Title: AP-3 complex subunit beta-1 (Ap3b1) in Mus musculus (entries 1 to 179 of 359)

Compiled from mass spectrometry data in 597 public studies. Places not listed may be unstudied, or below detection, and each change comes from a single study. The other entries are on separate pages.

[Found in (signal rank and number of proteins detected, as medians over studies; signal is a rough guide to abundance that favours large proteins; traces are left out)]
B16-F10 cells — no. 200 of 7400 (1 study)
cortical astrocytes — no. 240 of 6500 (1 study)
pancreas — no. 270 of 7000 (3 studies, 220 to 900)
blood myeloid cells — no. 250 of 6000 (1 study)
N9 microglia — no. 260 of 6300 (1 study)
B16 cells — no. 280 of 5600 (1 study)
ML-1 cells — no. 330 of 7000 (1 study)
liver sinusoidal endothelial cells — no. 380 of 6500 (1 study)
preosteoclasts — no. 400 of 5600 (1 study)
B cells — no. 540 of 6800 (2 studies, 350 to 740)
alveolar type 2 cells — no. 410 of 3700 (1 study)
MH22a cells — no. 550 of 6300 (1 study)
spinal cord neural stem cells — no. 540 of 5400 (1 study)
E0771 cells — no. 580 of 6000 (1 study)
embryo head — no. 670 of 7400 (1 study)
NSC-34 cells — no. 640 of 6300 (1 study)
gastric epithelial cells — no. 540 of 4400 (1 study)
LLC cells — no. 670 of 5500 (1 study)
skin fibroblasts — no. 680 of 5400 (1 study)
alveolar macrophages — no. 600 of 4000 (1 study)
lymph node T cells — no. 840 of 7000 (1 study)
submandibular gland — no. 620 of 3900 (1 study)
colon epithelium (Mus musculus with Citrobacter rodentium) — no. 830 of 6300 (1 study)
podocytes — no. 800 of 5500 (2 studies, 720 to 880)
hepatocellular carcinoma tumor — no. 370 of 1100 (1 study)
C2C12 cells — no. 870 of 6100 (2 studies, 510 to 1200)
cultured microglia — no. 940 of 7000 (1 study)
MutuDC cells — no. 930 of 6400 (1 study)
sublingual gland — no. 720 of 3900 (1 study)
bone marrow-derived macrophages — no. 690 of 3600 (13 studies, middle half 620 to 930)
lung fibroblasts — no. 1000 of 7100 (1 study)
spermatocytes — no. 1000 of 7000 (1 study)
spinal cord macrophages — no. 1100 of 8400 (1 study)
bone marrow neutrophils — no. 810 of 4000 (3 studies, 790 to 1500)
pericytes — no. 910 of 5000 (1 study)
nucleus pulposus — no. 840 of 4300 (1 study)
glomeruli — no. 1300 of 9700 (1 study)
anterior presomitic mesoderm — no. 1100 of 7500 (1 study)
blood progenitor cells — no. 1200 of 8300 (1 study)
peritoneal mast cells — no. 890 of 4700 (1 study)
liver endothelial cells — no. 840 of 4100 (1 study)
somites — no. 1100 of 7500 (1 study)
reticulocytes — no. 610 of 2000 (1 study)
immortalized macrophages — no. 990 of 4900 (1 study)
kidney glomerulus — no. 1300 of 8800 (1 study)
dorsal root ganglion macrophages — no. 610 of 1900 (1 study)
lung neutrophils — no. 910 of 4000 (2 studies, 850 to 970)
tenocytes — no. 1100 of 6200 (1 study)
reprogrammed hepatocytes — no. 890 of 3800 (1 study)
spinal cord stem cell cultures — no. 1000 of 4900 (1 study)
posterior presomitic mesoderm — no. 1200 of 7400 (1 study)
γδT17 cells — no. 1100 of 6100 (1 study)
spleen B cells — no. 1100 of 5900 (2 studies)
fibroblasts — no. 1200 of 6400 (2 studies, 560 to 1800)
macrophages — no. 1100 of 5500 (2 studies, 1000 to 1200)
NIH-3T3 cells — no. 1100 of 5300 (6 studies, 500 to 3200)
osteoclasts — no. 870 of 3400 (1 study)
KPK cells — no. 900 of 3700 (1 study)
bone marrow monocytes — no. 960 of 4100 (1 study)
distal colon — no. 1200 of 6000 (1 study)
lineage-negative bone marrow cells — no. 960 of 4000 (1 study)
proximal colon — no. 1200 of 5900 (1 study)
bone marrow inflammatory monocytes — no. 1300 of 6700 (1 study)
iKras PDAC cells — no. 1100 of 5100 (1 study)
Th17 cells — no. 1200 of 6000 (1 study)
colon (Mus musculus with Citrobacter rodentium) — no. 1100 of 4700 (1 study)
activated B cells — no. 1400 of 7800 (2 studies, 1200 to 1500)
spleen — no. 1200 of 6300 (12 studies, middle half 1100 to 1500)
peritoneal exudate cells — no. 1100 of 4700 (1 study)
peritoneal macrophages — no. 1300 of 6800 (1 study)
bone marrow-derived macrophages (Mus musculus with Mycobacterium avium) — no. 720 of 2100 (1 study)
bone marrow-derived dendritic cells (Mus musculus with Murine coronavirus) — no. 790 of 2600 (1 study)
glomerular endothelial cells — no. 1000 of 4000 (1 study)
back skin dermis — no. 690 of 1900 (1 study)
subcutaneous white adipose tissue — no. 1200 of 6100 (3 studies, 1200 to 1700)
forebrain — no. 1400 of 7600 (1 study)
ear dermis — no. 710 of 2000 (1 study)
Paneth cells (Mus musculus with Salmonella enterica) — no. 1100 of 4600 (1 study)
cecal submucosal edema — no. 730 of 2100 (1 study)
lung adenocarcinoma cells — no. 1200 of 5500 (1 study)
lung — no. 1200 of 5700 (19 studies, middle half 1100 to 1600)
blastocyst — no. 1200 of 5100 (2 studies, 1100 to 1300)
pancreatic epithelial cells — no. 1200 of 5400 (1 study)
cytotoxic T cells — no. 1300 of 6600 (5 studies, 710 to 1500)
gonadal white adipocytes — no. 1500 of 7600 (1 study)
glomerulus — no. 1100 of 4200 (3 studies, 910 to 1600)
IMG microglial cells — no. 1500 of 7700 (2 studies, 1400 to 1600)
CD4+ T cells — no. 1400 of 7100 (7 studies, 630 to 2700)
RAW264.7 cells — no. 1200 of 5100 (4 studies, 460 to 1600)
Paneth cells — no. 1200 of 4600 (1 study)
Hoxb8-derived macrophages — no. 1200 of 5100 (2 studies, 1100 to 1400)
kidney — no. 1200 of 5100 (25 studies, middle half 910 to 1500)
AML cells — no. 1300 of 5600 (1 study)
type II pneumocytes — no. 700 of 1600 (1 study)
microglia — no. 1300 of 5600 (10 studies, middle half 1100 to 1900)
Th2 cells — no. 1500 of 7200 (2 studies, 1400 to 1500)
head — no. 1300 of 5800 (1 study)
cortical thymic epithelial cells — no. 950 of 2900 (1 study)
MEF cells — no. 1300 of 5100 (1 study)
mesangial cells — no. 1000 of 3500 (1 study)
lung tumor — no. 1200 of 5000 (2 studies, 590 to 1900)
BV-2 cells — no. 1400 of 6000 (5 studies, 700 to 2500)
bEnd.3 cells — no. 1300 of 5300 (2 studies, 910 to 1700)
ovary — no. 1500 of 6900 (2 studies, 1200 to 1800)
ileum — no. 1100 of 3800 (2 studies, 1100 to 1200)
T cells — no. 1300 of 5100 (4 studies, 630 to 1600)
splenic red pulp macrophages — no. 1500 of 6400 (1 study)
synovial fluid cells — no. 1000 of 3100 (1 study)
TtT/GF cells — no. 820 of 2000 (1 study)
LM3 cells — no. 1400 of 5800 (1 study)
thymus — no. 1700 of 7800 (3 studies, 1300 to 2200)
testis — no. 1400 of 5500 (8 studies, middle half 1100 to 1900)
liver-recruited macrophages — no. 1300 of 4600 (1 study)
cardiac outflow tract — no. 1500 of 6200 (1 study)
intestinal organoids — no. 1400 of 5300 (2 studies, 1200 to 1500)
natural killer cells — no. 1300 of 4600 (2 studies, 940 to 1600)
immortalized bone marrow-derived macrophages — no. 1300 of 4800 (4 studies, 720 to 1700)
adipose tissue — no. 1500 of 6500 (1 study)
embryonic fibroblasts — no. 1300 of 5000 (25 studies, middle half 1100 to 1700)
3T3-L1 adipocytes — no. 1000 of 3000 (1 study)
large intestine — no. 1600 of 7300 (1 study)
Hoxb8-derived neutrophils — no. 1200 of 3900 (1 study)
diaphragm — no. 1500 of 6100 (1 study)
spleen T cells — no. 1100 of 3300 (1 study)
KP-1 cells — no. 1200 of 3600 (1 study)
lymph node fibroblastic reticular cells — no. 1000 of 2800 (1 study)
mIMCD-3 cells — no. 1400 of 5100 (2 studies, 1100 to 1700)
kidney tubules — no. 1500 of 6100 (2 studies, 1400 to 1600)
skin — no. 1500 of 5500 (2 studies, 1100 to 1800)
mast cells — no. 1600 of 6600 (1 study)
stomach — no. 1700 of 7700 (3 studies, 1400 to 2000)
aortic arch — no. 810 of 1700 (1 study)
CD8+ T cells — no. 1600 of 6600 (13 studies, middle half 1400 to 2600)
activated CD4+ T cells — no. 1400 of 4600 (2 studies, 960 to 1800)
kidney medullary cells — no. 1300 of 4200 (1 study)
cardiomyocytes — no. 1500 of 5800 (2 studies, 1200 to 1900)
epididymal white adipose tissue — no. 1400 of 4800 (5 studies, 780 to 2400)
cardiac endothelial cells — no. 950 of 2100 (1 study)
bone marrow-derived dendritic cells — no. 1100 of 2900 (2 studies, 830 to 1400)
blood basophils — no. 1300 of 3700 (1 study)
colon epithelial cells — no. 1400 of 4700 (5 studies, 500 to 1900)
preCFU-E bone marrow progenitors — no. 1400 of 4400 (1 study)
muscle stem cells — no. 1600 of 5900 (2 studies, 1500 to 1700)
EpH4 cells — no. 890 of 1800 (1 study)
hepatocytes — no. 1500 of 4900 (4 studies, 710 to 3200)
calvarial osteoblasts — no. 1500 of 4800 (1 study)
pluripotent stem cells — no. 1800 of 7000 (1 study)
bone marrow — no. 1400 of 4400 (4 studies, 1300 to 2000)
mini-oocytes — no. 1600 of 6000 (1 study)
embryo — no. 1600 of 5400 (2 studies, 1300 to 1800)
visceral adipose tissue — no. 1700 of 6300 (2 studies, 990 to 2400)
late 2-cell embryo — no. 1600 of 5200 (2 studies, 1500 to 1600)
preMegE bone marrow progenitors — no. 1400 of 4200 (1 study)
8-cell embryo — no. 1400 of 3900 (2 studies, 1300 to 1400)
tail tendon — no. 1000 of 2300 (1 study)
gonadal adipose tissue — no. 1700 of 6400 (1 study)
subcutaneous adipose tissue — no. 1700 of 6200 (2 studies, 1100 to 2400)
Hepa 1-6 cells — no. 1900 of 7800 (1 study)
left atrium — no. 1600 of 5300 (2 studies)
colon — no. 1300 of 3700 (10 studies, middle half 1200 to 1600)
liver — no. 1600 of 5100 (76 studies, middle half 1200 to 2000)
right atrium — no. 1700 of 5500 (2 studies, 1500 to 1800)
Ba/F3 cells — no. 1600 of 4900 (3 studies, 1300 to 1700)
gastruloids — no. 1600 of 5000 (1 study)
full-grown oocytes — no. 1400 of 3800 (2 studies)
CLU177 cells — no. 1500 of 4100 (1 study)
MPC3 cells — no. 1200 of 2500 (1 study)
small intestine — no. 1800 of 6000 (2 studies, 1400 to 2200)
MII oocytes — no. 1700 of 5200 (2 studies, 1500 to 1900)
neocortex — no. 1700 of 5100 (1 study)
thoracic aorta — no. 2100 of 7900 (1 study)
late 1-cell embryo — no. 1700 of 5200 (2 studies, 1600 to 1800)
hippocampal neurons — no. 2000 of 7300 (2 studies, 1500 to 2500)
lens — no. 1300 of 3100 (2 studies, 1100 to 1500)
naive CD8+ T cells — no. 1600 of 4700 (2 studies, 1500 to 1700)
Pfa1 cells — no. 1500 of 4100 (1 study)
forepaw — no. 1400 of 3500 (1 study)
embryonic stem cells — no. 1700 of 5000 (25 studies, middle half 1200 to 2000)
lacrimal gland — no. 930 of 1500 (1 study)